**Brpf1, Bromodomain and PHD finger containing, 1, Rattus norvegicus [D4A411]**

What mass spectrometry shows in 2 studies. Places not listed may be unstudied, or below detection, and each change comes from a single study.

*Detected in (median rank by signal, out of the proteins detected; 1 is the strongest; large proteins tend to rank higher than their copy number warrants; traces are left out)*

- INS-1E cells [no. 5300 of 10000 (1 study)]

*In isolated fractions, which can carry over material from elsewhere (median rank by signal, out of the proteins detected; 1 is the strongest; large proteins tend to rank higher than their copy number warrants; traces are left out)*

- INS-1E cells, nucleus [no. 1300 of 9300 (1 study)]

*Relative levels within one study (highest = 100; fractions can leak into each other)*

- fractions of INS-1E cells: nucleus 100, whole 8, membranes 2

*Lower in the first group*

- rat INS-1E insulinoma cells; thapsigargin 200 nM (24 h) vs untreated: 1.3-fold (n=2)

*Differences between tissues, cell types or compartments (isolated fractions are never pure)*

- Rattus norvegicus INS-1E cells; membrane fraction vs total lysate: 4.3-fold lower (n=3)
- Rattus norvegicus INS-1E cells; nucleus vs total lysate: 12-fold higher (n=3)